## Chaetomium thermophilum CTHT_0061600 Small ribosomal subunit protein mS41

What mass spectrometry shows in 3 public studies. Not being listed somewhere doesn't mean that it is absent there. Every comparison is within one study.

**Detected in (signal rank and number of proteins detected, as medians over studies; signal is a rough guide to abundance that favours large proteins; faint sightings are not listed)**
  cultured cells; rank 890 of 5000 (1 study)
  mycelium; rank 1800 of 3700 (1 study)

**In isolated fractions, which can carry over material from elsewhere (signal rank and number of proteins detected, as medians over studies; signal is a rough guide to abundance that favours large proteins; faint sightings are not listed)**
  cultured cells, high-molecular-weight SEC fractions; rank 440 of 3000 (1 study)